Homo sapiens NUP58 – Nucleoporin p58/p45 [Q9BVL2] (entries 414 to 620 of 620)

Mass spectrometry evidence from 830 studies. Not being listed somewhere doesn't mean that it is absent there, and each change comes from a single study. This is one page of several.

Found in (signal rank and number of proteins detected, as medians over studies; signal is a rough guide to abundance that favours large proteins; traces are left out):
OE33 cells [no. 3000 of 5500 (1 study)]
A1847 cells [no. 2700 of 4400 (1 study)]
LM3 cells [no. 3000 of 5300 (1 study)]
THP-1 macrophages [no. 3000 of 5200 (4 studies, 2500 to 4200)]
MKL-1 cells (Homo sapiens with Merkel cell polyomavirus) [no. 2600 of 3900 (1 study)]
vertebra [no. 3100 of 5700 (1 study)]
breast tumor [no. 3400 of 6700 (1 study)]
THP-1 cells (Homo sapiens with Semliki Forest virus) [no. 2900 of 4900 (1 study)]
choroid plexus organoids [no. 3300 of 6300 (1 study)]
CD34+ bone marrow cells [no. 2700 of 4100 (1 study)]
HFF-1 cells (Homo sapiens with Human betaherpesvirus 5) [no. 3000 of 5100 (1 study)]
Kasumi-1 cells [no. 2800 of 4500 (3 studies, 2100 to 2800)]
bone marrow mesenchymal stem cells [no. 3100 of 5500 (2 studies, 2600 to 3600)]
PNT1A cells [no. 3100 of 5300 (1 study)]
SW1463 cells [no. 3900 of 8600 (1 study)]
liver [no. 3300 of 6000 (4 studies, 2100 to 4000)]
cardiac fibroblasts [no. 2700 of 3900 (1 study)]
Hs 578T cells [no. 3200 of 5600 (2 studies, 3100 to 3300)]
dermal lymphatic endothelial cells [no. 2900 of 4600 (1 study)]
pelvis [no. 3100 of 5400 (1 study)]
451Lu cells [no. 2700 of 4000 (1 study)]
differentiated neural progenitor cells [no. 3300 of 5900 (1 study)]
CD4+CCR6+ T cells [no. 3000 of 5000 (1 study)]
dental pulp stem cells [no. 2800 of 4400 (1 study)]
BEAS-2B cells [no. 3000 of 5100 (2 studies, 1700 to 4400)]
VL-17A cells [no. 3300 of 6100 (1 study)]
NB1 cells [no. 3900 of 8300 (2 studies, 3600 to 4200)]
KBM-7 cells [no. 3700 of 7500 (1 study)]
T47D cells [no. 3300 of 5900 (3 studies, 3000 to 4000)]
LS174T cells [no. 3300 of 6000 (1 study)]
jejunal enterocytes [no. 3400 of 6200 (1 study)]
NT2-D1 cells [no. 3000 of 4800 (1 study)]
glioma stem cells [no. 4000 of 8500 (2 studies, 3600 to 4400)]
U251 cells [no. 3500 of 6600 (2 studies, 2900 to 4100)]
KMS-34 cells [no. 3000 of 4700 (1 study)]
AML cells [no. 3300 of 5800 (4 studies, 1200 to 3600)]
renal proximal tubular epithelial cells (Homo sapiens with BK polyomavirus) [no. 3800 of 7500 (1 study)]
liver metastasis [no. 3700 of 7000 (1 study)]
renal proximal tubular epithelial cells [no. 3800 of 7500 (1 study)]
A549 cells (Homo sapiens with Severe acute respiratory syndrome coronavirus 2) [no. 3000 of 4500 (3 studies, 2300 to 3100)]
osteosarcoma cells [no. 3700 of 7100 (1 study)]
intestinal epithelial cell monolayers [no. 3300 of 5500 (1 study)]
pluripotent stem cell-derived neurons [no. 2800 of 4100 (1 study)]
granulosa cells [no. 3200 of 5200 (2 studies, 2600 to 3800)]
H1299 cells [no. 3800 of 7300 (3 studies, 2000 to 4800)]
HFF-1 cells [no. 3800 of 7200 (2 studies, 2900 to 4700)]
exocrine pancreas [no. 3400 of 5800 (2 studies, 2600 to 4200)]
KM12L4a cells [no. 3400 of 5600 (1 study)]
MCF7 and T47D cells [no. 3900 of 7400 (1 study)]
NCI-H1568 cells [no. 3800 of 7200 (1 study)]
HCCLM3 cells [no. 3500 of 5800 (1 study)]
SNU-423 cells [no. 3700 of 6600 (1 study)]
low-grade serous ovarian carcinoma cell lines [no. 3400 of 5500 (1 study)]
cortical organoids [no. 3200 of 4900 (3 studies, 3000 to 3400)]
Hep3B2.1-7 cells [no. 3700 of 6600 (1 study)]
kidney [no. 3300 of 5200 (2 studies, 2700 to 3900)]
breast [no. 3700 of 6600 (2 studies, 3600 to 3800)]
head and neck squamous cell carcinoma tumor [no. 4400 of 9200 (1 study)]
HLE-B3 cells [no. 3100 of 4600 (1 study)]
interventricular septum [no. 3400 of 5400 (1 study)]
urinary bladder [no. 3100 of 4600 (1 study)]
iPSC-derived microglia [no. 3700 of 6500 (1 study)]
iPSC-derived astrocytes [no. 3800 of 6800 (4 studies, 3500 to 4100)]
H4 cells [no. 3300 of 5100 (1 study)]
adrenal gland [no. 3900 of 6900 (2 studies, 3400 to 4400)]
lung microvascular endothelial cells [no. 3200 of 4600 (1 study)]
BJ-5ta cells [no. 3800 of 6400 (1 study)]
HFFF-TERT fibroblasts (Homo sapiens with human cytomegalovirus) [no. 3600 of 5800 (1 study)]
cultured breast cell line [no. 4000 of 6900 (1 study)]
tonsil [no. 3400 of 5000 (1 study)]
THP-1 macrophages (Homo sapiens with Vaccinia virus) [no. 4100 of 7200 (1 study)]
left ventricle [no. 3900 of 6700 (2 studies, 3800 to 4100)]
transplanted colon organoids [no. 3900 of 6700 (1 study)]
induced neurons [no. 4200 of 7600 (3 studies, 3300 to 4300)]
metastatic pancreatic ductal adenocarcinoma tumor [no. 4100 of 7000 (1 study)]
iPSC-derived retinal pigment epithelium [no. 4300 of 7600 (1 study)]
A549 cells (Homo sapiens with Influenza B virus) [no. 3600 of 5300 (1 study)]
synovial fibroblasts [no. 3800 of 6000 (1 study)]
mesangial cells [no. 4100 of 6800 (1 study)]
bone marrow mesenchymal stromal cells [no. 3800 of 5800 (1 study)]
hepatocytes [no. 3600 of 5100 (1 study)]
jejunal enteroids [no. 4100 of 6700 (1 study)]
right atrium [no. 3600 of 5200 (1 study)]
osteoblasts [no. 4200 of 7100 (1 study)]
iPSC-derived midbrain progenitor cells [no. 4100 of 6700 (1 study)]
K029A cells [no. 4100 of 6600 (1 study)]
fibroblasts (Homo sapiens with human cytomegalovirus) [no. 4100 of 6600 (1 study)]
prefrontal cortex [no. 4700 of 8500 (1 study)]
kidney tubular epithelial cells [no. 4900 of 9200 (1 study)]
brain [no. 4100 of 6300 (1 study)]
kidney tubulointerstitium [no. 4300 of 6800 (1 study)]
esophagus [no. 4100 of 6000 (1 study)]
TEX cells [no. 4300 of 6800 (1 study)]
pancreatic islets [no. 4400 of 6900 (1 study)]
NCI-H292 cells [no. 4100 of 6000 (1 study)]
synovial membrane [no. 4400 of 7000 (1 study)]
2-cell embryo [no. 4200 of 6100 (1 study)]
kidney cortex [no. 4300 of 6200 (1 study)]
thoracic aorta [no. 4700 of 6800 (1 study)]
JJN-3 cells [no. 5600 of 8400 (1 study)]
mammary xenograft tumor (Homo sapiens with Mus musculus) [no. 5600 of 8100 (1 study)]

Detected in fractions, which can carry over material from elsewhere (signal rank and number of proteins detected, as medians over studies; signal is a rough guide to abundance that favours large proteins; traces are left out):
RPE1 cells, chromatin [no. 540 of 4600 (1 study)]
SU-DHL-5 cells, chromatin [no. 520 of 3400 (1 study)]
HEK293 cells, chromatin [no. 730 of 4500 (1 study)]
glioblastoma cells, mitochondria-associated membranes [no. 970 of 7500 (1 study)]
HL-60 cells, nucleus [no. 490 of 1900 (1 study)]
IMR-90 cells, soluble fraction [no. 980 of 7100 (1 study)]
HEK293F cells, nucleus [no. 850 of 5100 (1 study)]
KBM-7 cells, chromatin [no. 780 of 3200 (1 study)]
HCT116 cells, nucleus [no. 830 of 3500 (2 studies, 690 to 970)]
foreskin fibroblasts, nucleus [no. 950 of 4500 (1 study)]
BLaER1 cells, chromatin [no. 1000 of 4800 (1 study)]
MDA-MB-231 cells, nucleus [no. 1000 of 4600 (1 study)]
K562 cells, NP-40-soluble fraction [no. 1200 of 5400 (1 study)]
HEK293 cells, Sarkosyl-soluble fraction [no. 1000 of 3300 (1 study)]

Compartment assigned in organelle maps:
nucleus [U2OS cells, THP-1 cells]
endoplasmic reticulum (UniProt gives nucleus and nuclear pore complex) [HEK293 cells]

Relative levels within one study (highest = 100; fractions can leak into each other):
RKO cells 100, HT-29 cells 62, induced pluripotent stem cells 45
MOLM-13 cells 100, HL-60 cells 91, PL-21 cells 86, ML-2 cells 81, down to U-937 cells 44
induced pluripotent stem cells 100, iPSC-derived endothelial cells 41, HUVEC 22
SNU-387 cells 100, Huh7 cells 58, HepG2 cells 49, HuH-6 cells 36, down to HuH-1 cells 13
HPAC cells 100, Panc 10.05 cells 93, AsPC-1 cells 90, SW1990 cells 77, down to PANC-1 cells 31
fractions of neural stem cells: nucleus 100, whole 55, cytosol 49
fractions of HEK293T cells: REEP5-positive ER membrane vesicles 100, whole 50, microsomes 50
fractions of HEK293T cells: SEC61b-positive ER membrane vesicles 100, whole 68, microsomes 43

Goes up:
primary human brain astrocytes cultured from healthy cortical tissue; HIV-1 and SARS-CoV-2 co-infection vs mock: 1.4× (n=3)
human hematopoietic stem cells cultured ex vivo; day 11 vs day 7 of culture: 3.1× (n=4)
human HMC3 microglial cells; narciclasine (24 h) vs DMSO: 1.6× (n=3)
human imBMEP-A immortalized bone marrow erythroid progenitor cells; day 7 vs day 0 of differentiation: 2.3× (n=8)
liver tissue from patients with hepatocellular carcinoma; hepatocellular carcinoma tumor vs adjacent non-tumor tissue: 1.8× (n=124)
human MM.1S multiple myeloma cells; E14 (1 µM, 18 h) vs DMSO: 1.5× (n=4)
human OE33 oesophageal adenocarcinoma cells; radioresistant OE33R vs parental radiosensitive OE33P: 1.6× (n=4)
human PANC-1 pancreatic carcinoma cells; vvDD-IL2 vaccinia virus infection vs mock: 1.3× (n=4)
human PaTu-8902 pancreatic cancer cells; 500 nM brequinar (7 days) vs DMSO: 1.4× (n=3)
human PaTu-8902 pancreatic cancer cells; 5 uM brequinar (7 days) vs DMSO: 1.4× (n=3)
in vitro stimulated primary human T cells; chronic vs acute stimulation at day 6: 1.7× (n=3)
PMA-differentiated human THP-1 macrophages; MVA infection (12 h) vs mock-infected (12 h): 1.4× (n=2)
PMA-differentiated human THP-1 macrophages; MVA infection with cytosine arabinoside (12 h) vs mock-infected (12 h): 1.3× (n=2)
human U251 glioblastoma cells under continuous temozolomide treatment; temozolomide for 6 days vs untreated: 1.5× (n=5)
tissue-engineered human veins; reconditioning with whole blood vs decellularized: 1.8× (n=15)

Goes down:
human cerebral organoids derived from stem cells; day 70 vs day 0 of differentiation: 1.6× (n=4)
human cerebral organoids derived from stem cells; day 120 vs day 0 of differentiation: 1.5× (n=4)
10-week cortical organoids differentiated from human induced pluripotent stem cells vs human induced pluripotent stem cells (UCLiOO017-A-1 line); cortical organoids (BrainPhys medium) vs undifferentiated iPSCs: 3× (n=3)
human neocortex-derived neuroepithelial stem cell cultures; 30 days of differentiation vs undifferentiated stem cells: 2.4× (n=3)
human neocortex-derived neuroepithelial stem cell cultures; 60 days of differentiation vs undifferentiated stem cells: 1.8× (n=3)
human neocortex-derived neuroepithelial stem cell cultures; 90 days of differentiation vs undifferentiated stem cells: 2× (n=3)
human gingival fibroblasts cultured in vitro; HSV-1 infection 36 h vs 0 h: 1.5× (n=3)
human HAP1 cells; NUP58 hypomorphic mutant clones vs empty vector control, both early passage: 3.2× (n=3)
human HCT-116 colon cancer cells; CB039 (24 h) vs DMSO: 1.5× (n=4)
human HCT116 cells; indisulam (24 h) vs DMSO: 1.7× (n=6)
human HEK293 Flp-In T-REx cells; ATP5MG-tFT vs ILE-Deg-tFT expression: quantified only in ILE-Deg-tFT (n=4)
human HFFF-TERT telomerase-immortalised foreskin fibroblasts; MVA infection (4 h) vs mock-infected: 1.7× (n=2)
human HFFF-TERT telomerase-immortalised foreskin fibroblasts; MVA infection (8 h) vs mock-infected: 3.6× (n=2)
human hTERT RPE-1 retinal pigment epithelial cells; ionizing radiation-induced senescence vs proliferating cells: 2.7× (n=4)
human hiPSC-derived Ngn2-induced neurons vs human hiPSCs; Ngn2-induced neurons (18 days) vs hiPSCs: 1.7× (n=2)
H9 human embryonic stem cells differentiating into induced neurons by NGN2 induction; day 4 vs day 0 of neuronal differentiation: 1.4× (n=2)
H9 human embryonic stem cells differentiating into induced neurons by NGN2 induction; day 10 vs day 0 of neuronal differentiation: 1.3× (n=2)
human iPSC-derived cells carrying doxycycline-inducible NGN2, cultured feeder-free; day 7 of neuronal induction vs undifferentiated iPSCs: 1.6× (n=3)
human iPSC-derived cells carrying doxycycline-inducible NGN2, cultured feeder-free; day 14 of neuronal induction vs undifferentiated iPSCs: 1.8× (n=3)
human iPSC-derived cardiomyocytes; day 60 vs day 5 of maturation, cTnC D65A mutant: 6.7× (n=3)
human iPSC-derived endothelial cells vs human induced pluripotent stem cells; iPSC-derived endothelial cells (day 21) vs undifferentiated iPSCs: 2× (n=3)
human KOLF2.1J iPSCs differentiated into neurons in culture; day 7 of neuronal differentiation vs undifferentiated iPSCs: 1.6× (n=5)
human KOLF2.1J iPSCs differentiated into neurons in culture; day 14 of neuronal differentiation vs undifferentiated iPSCs: 1.6× (n=5)
human KOLF2.1J iPSCs differentiated into neurons in culture; day 21 of neuronal differentiation vs undifferentiated iPSCs: 3.4× (n=5)
human KOLF2.1J iPSCs differentiated into neurons in culture; day 28 of neuronal differentiation vs undifferentiated iPSCs: 8.9× (n=5)
human jejunal enteroids derived from adult stem cells; apical-out suspension culture vs Matrigel culture, both in differentiation medium for 6 days: 2.4× (n=4)
human K562 cells; HSP90beta knockout vs empty vector: quantified only in Empty vector (n=5)
lysosomes isolated by Lyso-IP from human K562 CRISPRi cells (total lysosomal extract); MYLIP knockdown vs non-targeting control: 1.4× (n=3)
fresh-frozen tumour tissue from patients with liver or bile duct cancers; hepatocellular carcinoma vs intrahepatic cholangiocarcinoma on normal liver: 2.1× (n=6)
human MCF-7 breast cancer cells FACS-sorted from 3D spheroids; co-culture with neural progenitor cells vs spheroids alone: 1.7× (n=4)
human MDA-MB-231 breast cancer cells; NEDD4 siRNA knockdown vs control siRNA: 1.4× (n=3)
human MDA-MB-231 breast cancer cells; palbociclib (7 days) vs DMSO, in serum-containing medium: 1.3× (n=2)
human MDA-MB-231 triple-negative breast cancer cells; radioresistant vs parental (radiosensitive): 1.6× (n=3)
human MO3.13 oligodendroglial cell line; PMA (96 h) vs untreated: 1.5× (n=3)
human ReNcell neural stem cells differentiated into neurons; day 18 vs day 0 of neuronal induction, 2D culture: 1.6× (n=2)
human SH-SY5Y neuroblastoma cells; FT671 vs DMSO, undifferentiated: 3× (n=3)
human SUM159 breast cancer cells; MZ1-resistant vs parental: 1.7× (n=4)
human WI-38 fibroblast cells; aging vs control: 1.6×

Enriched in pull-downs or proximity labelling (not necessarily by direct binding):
RIME pull-downs from human 42D enzalutamide-resistant prostate cancer cells; ARNTL pull-down vs IgG, enzalutamide-resistant 42D cells: quantified only in ARNTL 42D (n=4)
streptavidin pull-downs of biotinylated proteins from human HEK293 DPP9 knockout Flp-In T-REx cells; HA-miniTurboID-DPP9 S730A pull-down vs cells without bait, both with thapsigargin: quantified only in mTB-DPP9 S730A bait (n=2)
streptavidin pull-downs from human HEK293 Flp-In cells expressing doxycycline-induced TurboID-NUDT5, grown with adenosine and biotin vs streptavidin pull-downs from human HEK293 Flp-In cells expressing doxycycline-induced TurboID-GFP, grown with adenosine and biotin; TurboID-NUDT5 vs TurboID-GFP: 2.2× (n=3)
GlcNAz click-chemistry pull-downs from human HEK293T cells; GlcNAz labeling vs no GlcNAz: 39× (n=3)
anti-FLAG pull-downs from human HEK293T cells; FLAG-Nup50 (aa 1-120) pull-down vs empty vector: quantified only in FLAG-Nup50 1-120 (n=3)
streptavidin pull-downs of biotinylated proteins from human HEK293T cells expressing BioID-Myc constructs; BioID-Myc-EYA4 pull-down vs BioID-Myc alone: 2.7× (n=4)
streptavidin pull-downs of biotin-labelled proteins from MALT1-knockout Jurkat cells reconstituted with UltraID constructs; UltraID-MALT1 wild type vs UltraID-P2A-MALT1 control: 2.7× (n=3)
StcE E447D mucin pull-downs from human K562 leukemia cell lysate vs human K562 leukemia cell lysate; StcE E447D pull-down vs unenriched lysate: 7.1× (n=3)
RIME pull-downs from human LNCaP prostate cancer cells; ARNTL pull-down vs IgG, cells treated with enzalutamide for 48 h: 3.6× (n=4)
streptavidin pull-downs of newly synthesized extracellular matrix proteins from human NCI-H358 lung carcinoma cells grown in decellularized rat lung scaffolds; Ac4GalNAz-labelled pull-down vs vehicle (DMSO) pull-down: 18× (n=3)
streptavidin pull-downs from patient-derived glioblastoma culture U3047MG; endocytosed biotinylated capture vs control capture, hypoxia: quantified only in Endocytosed hypoxia (n=3)
streptavidin pull-downs of biotinylated proteins from human RPE1 cells stably expressing mCherry-p62; miniTurbo-mCherry-p62 proximity labelling vs mCherry-p62 without miniTurbo: 2.1× (n=4)
streptavidin pull-downs of biotinylated proteins from human U87-MG cells expressing doxycycline-induced MX2 constructs with TurboID; MX2-TurboID fusion vs TurboID released from MX2 (T2A control), no interferon: 7.3× (n=4)
streptavidin pull-downs of biotinylated proteins from human U87-MG cells expressing doxycycline-induced MX2 constructs with TurboID; MX2-TurboID fusion vs TurboID released from MX2 (T2A control), both infected with HSV-1: 8.3× (n=4)

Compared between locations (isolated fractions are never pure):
Homo sapiens CD4+ T cells; nucleus vs cytosol, resting cells: 2.3× higher (n=3)
cortical brain tissue of healthy adult humans; isolated cerebral vessels vs bulk cortical tissue: 3.5× higher (n=4)
Homo sapiens cultured cells; nucleus vs cytoplasm in mock-infected cells: 6.5× higher (n=4)
Homo sapiens; foreskin fibroblasts vs HS980 embryonic stem cells: 1.3× lower (n=3)
Homo sapiens foreskin fibroblasts; nuclear vs cytoplasmic fraction, mock-infected: 11× higher (n=3)
Homo sapiens HEK293F cells; nuclear fraction vs cytoplasmic fraction: 8.8× higher (n=4)
human HEK293T cells expressing cleavable epitope-tagged SEC61b; microsomes vs cell lysate: 1.6× lower (n=3)
Homo sapiens; HepG2 cells vs PH5CH hepatocytes: 2× higher (n=3)
Homo sapiens; HT-29 cells vs iPSCs: 1.3× higher (n=3)
Homo sapiens; HUVECs vs iPSCs: 4.3× lower (n=3)
human neural stem cells; nucleus vs whole cell input: 1.8× higher (n=4)
human neural stem cells; nucleus vs cytosol: 2× higher (n=4)
Homo sapiens; PC3 vs 22RV1 cells, both vehicle controls in full medium: 2.2× lower (n=2)
Homo sapiens; RKO cells vs iPSCs: 2.2× higher (n=3)

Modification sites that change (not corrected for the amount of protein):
T445 phosphorylation (Q9BVL2): human BL-2 Burkitt lymphoma cells; 30 min anti-IgM stimulation vs unstimulated, both with DMSO solvent: 5.3× higher (n=2)